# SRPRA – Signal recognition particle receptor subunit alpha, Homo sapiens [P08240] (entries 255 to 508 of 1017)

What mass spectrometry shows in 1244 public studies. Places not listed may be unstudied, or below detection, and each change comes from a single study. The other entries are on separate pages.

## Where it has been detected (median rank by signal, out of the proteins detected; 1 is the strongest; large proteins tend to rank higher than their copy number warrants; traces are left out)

- SK-N-BE(2) cells  #1400 of 6600 (2 studies)
- A549-hACE2 cells  #1400 of 6700 (1 study)
- bile duct  #1200 of 4600 (1 study)
- GP2d cells  #1300 of 6200 (1 study)
- GAMG cells  #1400 of 7000 (2 studies, 1400 to 1500)
- naive pluripotent stem cells  #1100 of 4300 (1 study)
- SW1463 cells  #1600 of 8600 (1 study)
- monocytes  #940 of 3000 (3 studies, 770 to 1400)
- MKN cells  #810 of 2200 (1 study)
- SH-SY5Y cells  #1500 of 7500 (12 studies, middle half 1300 to 2000)
- HCT116 cells  #1300 of 5400 (31 studies, middle half 970 to 1400)
- aortic endothelial cells  #1400 of 6100 (2 studies, 1100 to 1600)
- Kasumi-1 cells  #1200 of 4500 (3 studies, 920 to 1400)
- maternal-fetal contact region  #610 of 1200 (1 study)
- organotypic epidermis  #1400 of 6700 (1 study)
- HaCaT cells  #1300 of 5800 (5 studies, 580 to 2200)
- MDA-MB-231 cells  #1200 of 4600 (36 studies, middle half 970 to 1700)
- enteroids  #1400 of 6300 (1 study)
- Caco-2 cells  #1200 of 4500 (5 studies, 690 to 1500)
- hESC-derived organoids  #1500 of 7200 (1 study)
- esophagus  #1200 of 4600 (4 studies, 340 to 1300)
- articular chondrocytes  #1500 of 7200 (1 study)
- EA.hy926 cells  #1600 of 7900 (2 studies, 1100 to 2000)
- synovial fibroblasts  #1400 of 6000 (1 study)
- RPMI-8226 cells  #1400 of 6200 (2 studies, 820 to 2000)
- coronary artery smooth muscle cells  #1100 of 3600 (2 studies, 990 to 1100)
- BPH1 cells  #700 of 1600 (1 study)
- A2780 cells  #1500 of 7300 (3 studies, 1300 to 4200)
- neural stem cells  #1600 of 8400 (2 studies, 1100 to 2100)
- hCMEC/D3 cells  #1300 of 5500 (2 studies, 860 to 1800)
- SNU-C5 cells  #1600 of 8000 (1 study)
- HFF-1 cells (Homo sapiens with Monkeypox virus)  #980 of 3000 (1 study)
- MV4-11 cells  #1400 of 6300 (6 studies, 1100 to 2100)
- U-87 MG cells  #1300 of 5200 (4 studies, 400 to 2000)
- AsPC-1 cells  #1300 of 5300 (2 studies, 1200 to 1400)
- OV231 cells  #1500 of 7200 (1 study)
- 293T cells  #1300 of 5400 (2 studies, 890 to 1800)
- low-grade serous ovarian carcinoma cell lines  #1300 of 5500 (1 study)
- CD34+ bone marrow cells  #1200 of 4100 (1 study)
- 22Rv1 cells  #1300 of 5100 (8 studies, middle half 1200 to 1700)
- UM-UC-3 cells  #1200 of 4100 (2 studies, 980 to 1300)
- lung endothelial cells  #1700 of 8500 (1 study)
- BT-20 cells  #1400 of 6000 (2 studies, 1100 to 1700)
- skeletal muscle myotubes  #1100 of 3400 (2 studies, 520 to 1600)
- KCNR cells  #1700 of 8700 (1 study)
- HAP1 cells  #1500 of 7100 (11 studies, middle half 790 to 1700)
- midbrain organoids  #1400 of 6300 (1 study)
- H460 cells  #1300 of 4800 (2 studies, 1200 to 1300)
- RCC4 cells  #1500 of 6300 (1 study)
- limbal epithelial stem cells  #1200 of 4100 (1 study)
- PNT1A cells  #1300 of 5300 (1 study)
- UT-7 cells  #1400 of 5900 (1 study)
- CD4+ T cells  #1300 of 5200 (4 studies, 520 to 1900)
- dermal fibroblasts  #1300 of 5300 (10 studies, middle half 960 to 1700)
- JHOC-5 cells  #1500 of 6900 (2 studies, 1400 to 1600)
- lymphoma cell lines  #1800 of 9100 (1 study)
- A431 cells  #1400 of 6200 (4 studies, 700 to 2600)
- lung microvascular endothelial cells  #1200 of 4600 (1 study)
- skin fibroblasts  #1200 of 4100 (9 studies, middle half 830 to 1700)
- induced pluripotent stem cells  #1600 of 7300 (17 studies, middle half 1400 to 2300)
- OCI-AML3 cells  #1200 of 4300 (3 studies, 1100 to 1800)
- embryonic stem cells  #1500 of 7100 (6 studies, 720 to 2300)
- NB1 cells  #1700 of 8300 (2 studies, 500 to 2900)
- SEM cells  #1700 of 8100 (1 study)
- kidney endothelial cells  #1700 of 8500 (1 study)
- colon organoids  #1400 of 5400 (2 studies, 1300 to 1400)
- OMM2.3 cells  #1100 of 3300 (1 study)
- Huh7 cells (Homo sapiens with Dengue virus)  #790 of 1800 (1 study)
- A375R cells  #1400 of 5600 (1 study)
- HBEC3-KT cells  #1300 of 4600 (1 study)
- umbilical vein endothelial cells  #1400 of 5400 (5 studies, 650 to 2000)
- EOL-1 cells  #1400 of 5900 (1 study)
- KM12 cells  #1400 of 5500 (2 studies, 1200 to 1600)
- MD55A3 cells  #1600 of 7700 (1 study)
- breast cell lines  #910 of 2300 (1 study)
- WI-38 cells  #940 of 2500 (1 study)
- Huh7 cells (Homo sapiens with Severe acute respiratory syndrome coronavirus 2)  #1400 of 5900 (2 studies, 680 to 2200)
- colon cancer cells  #1500 of 6100 (1 study)
- NLF cells  #1100 of 3600 (1 study)
- SUIT-2.028 cells  #790 of 1700 (1 study)
- Huh7 cells (Homo sapiens with Zika virus)  #810 of 1800 (1 study)
- induced hepatocytes  #1500 of 5900 (1 study)
- embryo  #660 of 1200 (1 study)
- RKO cells  #1400 of 5200 (9 studies, middle half 1100 to 1600)
- 3D bone model  #1100 of 3300 (1 study)
- monocyte-derived macrophages  #1400 of 5000 (8 studies, middle half 1200 to 1500)
- SCC13 cells  #1300 of 4400 (1 study)
- OVCAR-3 cells  #1800 of 8700 (2 studies, 1000 to 2500)
- CHME3 cells  #1200 of 3800 (1 study)
- ML-2 cells  #1500 of 5800 (1 study)
- Ishikawa cells  #1400 of 5400 (2 studies, 970 to 1800)
- UPMM3 cells  #1100 of 3200 (1 study)
- neuroblastoma cells  #1200 of 3800 (1 study)
- AGS cells  #1400 of 5300 (3 studies, 980 to 2200)
- AML cells  #1500 of 5800 (4 studies, 470 to 2100)
- intestinal epithelial cell monolayers  #1400 of 5500 (1 study)
- NCI-H1650 cells  #1100 of 3300 (1 study)
- cultured adipocytes  #1500 of 6000 (1 study)
- A549 cells (Homo sapiens with Simian adenovirus Y25 with Severe acute respiratory syndrome coronavirus 2)  #1600 of 6400 (1 study)
- HPAF-II cells  #1200 of 3800 (2 studies, 1100 to 1300)
- SK-HEP-1 cells  #1200 of 3600 (1 study)
- DLD-1 cells  #1200 of 3800 (9 studies, middle half 780 to 1800)
- induced neurons  #1700 of 7600 (3 studies, 740 to 1900)
- SW620 cells  #1600 of 6700 (4 studies, 1200 to 2200)
- AML blasts  #1500 of 5800 (2 studies, 1300 to 1700)
- PSN1 cells  #1800 of 8900 (1 study)
- SK-N-SH cells (Homo sapiens with Severe acute respiratory syndrome coronavirus 2)  #1300 of 4600 (1 study)
- SK-N-BE(2) cells (Homo sapiens with Human alphaherpesvirus 3)  #1500 of 5600 (1 study)
- liver endothelial cells  #1800 of 8400 (1 study)
- peripheral blood mononuclear cells  #1600 of 6100 (4 studies, 1200 to 2400)
- MCF10A cells  #1500 of 5600 (9 studies, middle half 960 to 1600)
- SKOV3-IP1 cells  #1600 of 6300 (1 study)
- keratinocytes  #1300 of 4100 (6 studies, 870 to 1700)
- U2OS cells  #1400 of 4800 (20 studies, middle half 960 to 1700)
- placental villi  #1100 of 3200 (1 study)
- BT40 cells  #1400 of 4600 (1 study)
- internal thoracic artery endothelial cells  #1100 of 3000 (1 study)
- T47D cells  #1300 of 4300 (8 studies, middle half 960 to 1400)
- SK-N-SH cells (Homo sapiens with West Nile virus)  #1100 of 3200 (1 study)
- microglia  #1700 of 7200 (1 study)
- pelvis  #1500 of 5400 (1 study)
- SK-N-SH cells (Homo sapiens with Japanese encephalitis virus)  #1200 of 3200 (1 study)
- vertebra  #1500 of 5700 (1 study)
- H1299 cells  #1700 of 7300 (3 studies, 1000 to 2100)
- colon goblet cells  #1700 of 6800 (1 study)
- iPSC-derived cardiac cells  #1700 of 6800 (1 study)
- MEG-01 cells  #1800 of 7300 (2 studies, 1600 to 1900)
- lung tumor  #1400 of 4700 (5 studies, 890 to 2700)
- cardiac endothelial cells  #1900 of 8400 (1 study)
- Huh1 cells  #1600 of 5900 (2 studies, 1300 to 1800)
- activated CD4+ T cells  #1200 of 3400 (1 study)
- metastatic tumor  #940 of 2100 (1 study)
- AC16 cells  #1700 of 6500 (2 studies, 1500 to 1800)
- trophectoderm-like cells  #1900 of 8600 (1 study)
- NCI-H1975 cells  #1500 of 5500 (2 studies, 1400 to 1700)
- CHP-212 cells  #910 of 1900 (1 study)
- KM12C cells  #1700 of 6800 (1 study)
- CuFi-5 cells  #1300 of 3700 (1 study)
- bronchial epithelial cells (Homo sapiens with Severe acute respiratory syndrome coronavirus 2)  #1500 of 5400 (1 study)
- HFF cells infected with parasites (Toxoplasma gondii with Homo sapiens)  #1300 of 4000 (1 study)
- SET-2 cells  #1600 of 5900 (1 study)
- LNCaP cells  #1600 of 6000 (7 studies, 1300 to 2400)
- hepatocyte spheroids  #1200 of 3200 (3 studies, 880 to 1200)
- skin tumor  #1700 of 6500 (1 study)
- bronchial epithelial cells  #1300 of 3700 (3 studies, 1100 to 1800)
- EGI-1 cells  #1600 of 5800 (1 study)
- adrenal medulla  #1100 of 2400 (1 study)
- A549-ACE2 cells (Homo sapiens with Severe acute respiratory syndrome coronavirus 2)  #1500 of 5200 (3 studies, 1200 to 2200)
- breast  #1600 of 5900 (3 studies, 1200 to 3400)
- PC-3 cells  #1600 of 5800 (10 studies, middle half 1500 to 1900)
- A549 cells (Homo sapiens with Human adenovirus C serotype 5)  #1600 of 5600 (1 study)
- melanoma  #1900 of 7300 (3 studies, 1300 to 2400)
- epithelial cells  #1200 of 2900 (1 study)
- WPMY-1 cells  #1200 of 3100 (1 study)
- urothelial tumoroids  #1300 of 3800 (1 study)
- SeAx cells  #1300 of 3500 (1 study)
- HFF-1 cells  #1500 of 4700 (4 studies, 610 to 2200)
- endometrial organoids  #710 of 1100 (1 study)
- A549-ACE2 cells  #1600 of 5100 (3 studies, 1200 to 2200)
- MIA PaCa-2 cells  #1700 of 6100 (9 studies, middle half 1400 to 1900)
- ES-2 cells  #1500 of 4800 (1 study)
- head and neck squamous cell carcinoma tumor  #2100 of 9200 (1 study)
- cortical organoids  #1500 of 4900 (4 studies, 1200 to 3900)
- brain microvascular endothelial cells  #1500 of 4900 (5 studies, 1400 to 1700)
- cartilage chondrocytes  #1200 of 3100 (1 study)
- craniopharyngioma  #1300 of 3600 (1 study)
- epithelium overlying fibroblastic foci  #1100 of 2500 (1 study)
- lung  #1600 of 5300 (6 studies, 560 to 2300)
- ECRF24 cells  #1300 of 3300 (1 study)
- Huh-7 Lunet cells  #1200 of 2700 (1 study)
- BE(2)-C cells  #1700 of 5400 (2 studies, 1400 to 1900)
- SK-N-SH cells  #1300 of 3300 (1 study)
- neural progenitor cells  #1800 of 6500 (4 studies, 1400 to 3200)
- myoblasts (Homo sapiens with Zika virus)  #1300 of 3300 (1 study)
- iPSC-derived dopaminergic neurons  #2100 of 8800 (1 study)
- KGN cells  #1400 of 4100 (3 studies, 1200 to 1800)
- visceral adipose tissue  #1100 of 2300 (1 study)
- urothelial tumor cells  #1400 of 3700 (1 study)
- PC-3 and PC-3M cells  #1200 of 2600 (1 study)
- UMRC-2 cells  #1100 of 2400 (1 study)
- cholangiocytes  #2000 of 7500 (1 study)
- NB4 cells  #1600 of 4900 (2 studies, 1400 to 1800)
- BT-549 cells  #1800 of 5900 (4 studies, 1400 to 2100)
- epidermal keratinocytes  #1300 of 3400 (2 studies, 300 to 2400)
- mammary xenograft tumor (Homo sapiens with Mus musculus)  #2100 of 8100 (1 study)
- T24 cells  #1700 of 5700 (3 studies, 860 to 2200)
- SK-BR-3 cells  #1700 of 5600 (3 studies, 220 to 2100)
- blood outgrowth endothelial cells  #2100 of 8300 (1 study)
- SCaBER cells  #1700 of 5400 (1 study)
- MEL202 R625G-DEG cells  #2100 of 7900 (1 study)
- H441 cells  #2000 of 7600 (3 studies, 1400 to 2200)
- bronchial epithelial cells (Homo sapiens with Severe acute respiratory syndrome-related coronavirus)  #1700 of 5400 (1 study)
- HepG2 cells  #1800 of 6000 (20 studies, middle half 1300 to 2100)
- SaOS-2 cells  #1700 of 5400 (2 studies, 1600 to 1800)
- OE33 cells  #1600 of 4600 (2 studies, 850 to 2300)
- WaGa cells (Homo sapiens with Merkel cell polyomavirus)  #1500 of 4200 (1 study)
- Capan-2 cells  #1400 of 3700 (2 studies, 1200 to 1600)
- mature monocyte-derived dendritic cells (Homo sapiens with human herpesvirus 1)  #1400 of 3800 (1 study)
- LNCaP AI cells  #1900 of 6700 (1 study)
- Huh7 cells (Homo sapiens with Poliovirus)  #990 of 1800 (1 study)
- AC16 cells (Homo sapiens with Severe acute respiratory syndrome coronavirus 2)  #1600 of 4400 (1 study)
- NCI-H838 cells  #1300 of 3100 (1 study)
- sonicate fluid  #1200 of 2700 (1 study)
- monocyte-derived mature dendritic cells (Homo sapiens with Human alphaherpesvirus 2)  #1500 of 3900 (1 study)
- HEK293 cells  #1800 of 6000 (45 studies, middle half 1300 to 2100)
- RERF-LC-KJ cells  #1400 of 3300 (1 study)
- cardiac fibroblasts  #1300 of 3200 (2 studies, 1100 to 1600)
- B-ALL cells  #1000 of 1800 (1 study)
- coronary artery endothelial cells  #1500 of 3900 (4 studies, 1300 to 2300)
- LN-18 cells  #1100 of 2300 (1 study)
- right atrium  #1700 of 5200 (2 studies, 1600 to 1900)
- monocyte-derived mature dendritic cells  #1500 of 3900 (1 study)
- 143B cells  #1600 of 4500 (1 study)
- SCC61 cells  #1400 of 3300 (1 study)
- skin organoid epidermis  #2000 of 7100 (1 study)
- differentiated neural progenitor cells  #1900 of 5900 (1 study)
- breast tumor  #1600 of 4600 (5 studies, 910 to 2000)
- SW480 and SW620 cells  #1500 of 3700 (1 study)
- UPMM2 cells  #1300 of 3000 (1 study)
- myoblasts  #1300 of 2700 (2 studies, 1100 to 1400)
- B cells  #1700 of 4900 (2 studies, 1400 to 2000)
- mature monocyte-derived dendritic cells  #1500 of 3800 (1 study)
- HepaRG cells  #1100 of 2200 (3 studies, 1100 to 1300)
- skull  #1700 of 5100 (1 study)
- U251 cells  #1800 of 5400 (3 studies, 1300 to 3100)
- pancreatic stroma  #1100 of 2000 (1 study)
- NCI-H2030 cells  #1800 of 5600 (2 studies, 1800 to 1900)
- HEK293T cells  #1800 of 5500 (39 studies, middle half 1400 to 2300)
- low-grade serous ovarian cancer cells  #1400 of 3400 (1 study)
- adipocytes  #1500 of 3700 (2 studies, 620 to 2400)
- iPSC-derived cardiomyocytes  #1900 of 6000 (7 studies, 1400 to 2700)
- monocyte-derived mature dendritic cells (Homo sapiens with Human alphaherpesvirus 1)  #1500 of 3900 (1 study)
- HPAC cells  #1600 of 4300 (2 studies, 1500 to 1700)
- prefrontal cortex  #2300 of 8500 (1 study)
- OVCAR-8 cells  #2000 of 6300 (2 studies)
- KURAMOCHI cells  #1800 of 5100 (1 study)
- iPSC-derived astrocytes (Homo sapiens with JC polyomavirus)  #2100 of 7600 (1 study)
- blood platelets  #1500 of 3700 (2 studies, 1100 to 1900)
- BT12 cells  #1200 of 2400 (1 study)
- macrophages  #1500 of 3900 (1 study)
- A549 cells (Homo sapiens with Influenza A virus)  #2100 of 7100 (4 studies, 1200 to 3700)
- mobilized peripheral blood CD34+ cells  #2300 of 8300 (1 study)
- amniotic fluid cells  #1300 of 2700 (1 study)
- skeletal muscle  #1700 of 4700 (3 studies, 970 to 2800)
- endothelial colony forming cells  #2300 of 8300 (1 study)
- cerebral organoids  #2000 of 6100 (6 studies, 1400 to 3000)
- liver metastasis  #2100 of 7000 (1 study)
- PeTa cells  #1500 of 3700 (1 study)
- lentoid bodies  #2400 of 8700 (1 study)
- 451Lu cells  #1600 of 4000 (1 study)
- HCCLM3 cells  #2000 of 5800 (1 study)
- heart left ventricle  #2100 of 6800 (2 studies, 2000 to 2200)
- HepAD38 cells  #1700 of 4400 (1 study)
- mature monocyte-derived dendritic cells (Homo sapiens with human herpesvirus 2)  #1600 of 3800 (1 study)